## Rattus norvegicus Mug2, Murinoglobulin-2

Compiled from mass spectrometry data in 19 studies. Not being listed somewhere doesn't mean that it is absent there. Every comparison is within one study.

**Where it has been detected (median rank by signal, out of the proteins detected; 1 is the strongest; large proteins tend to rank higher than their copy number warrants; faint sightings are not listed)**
• blood plasma [no. 20 of 230 (3 studies, 19 to 70)]
• blood [no. 95 of 1400 (1 study)]
• spinal cord [no. 420 of 5100 (2 studies, 320 to 530)]
• right atrium [no. 690 of 5700 (1 study)]
• left atrium [no. 710 of 5600 (1 study)]
• urine [no. 450 of 1900 (1 study)]
• cerebrospinal fluid [no. 340 of 990 (1 study)]
• right ventricle [no. 900 of 5300 (1 study)]
• left ventricle [no. 940 of 5400 (1 study)]
• heart [no. 2300 of 5500 (4 studies, 530 to 4300)]
• liver [no. 1900 of 3900 (4 studies, 700 to 2400)]
• INS-1E cells [no. 3200 of 10000 (1 study)]
• testis [no. 1900 of 2800 (1 study)]
• neurointermediate lobe of pituitary [no. 5100 of 7800 (1 study)]

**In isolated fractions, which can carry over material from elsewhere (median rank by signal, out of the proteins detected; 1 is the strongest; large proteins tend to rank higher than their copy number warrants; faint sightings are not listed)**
• blood plasma, depleted of abundant proteins [no. 84 of 2900 (2 studies, 7 to 160)]
• INS-1E cells, membranes [no. 2100 of 9300 (1 study)]

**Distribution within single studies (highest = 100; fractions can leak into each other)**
• fractions of INS-1E cells: membranes 100, whole 58, nucleus 24, cytoplasm 5

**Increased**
• blood plasma of adult Sprague Dawley rats depleted of abundant proteins, collected at postnatal day 145; neonatal estradiol benzoate only vs control, at postnatal day 145: 1.5-fold (n=4)
• lung tissue of rats; 3 h after oleic acid vs before treatment: 5-fold (n=3)
• lung tissue of rats; 6 h after oleic acid vs before treatment: 3.9-fold (n=3)
• lung tissue of rats; 24 h after oleic acid vs before treatment: 1.7-fold (n=3)

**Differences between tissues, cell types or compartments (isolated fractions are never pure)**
• Rattus norvegicus INS-1E cells; cytoplasm vs total lysate: 15-fold lower (n=3)
• Rattus norvegicus INS-1E cells; nucleus vs total lysate: 2.5-fold lower (n=3)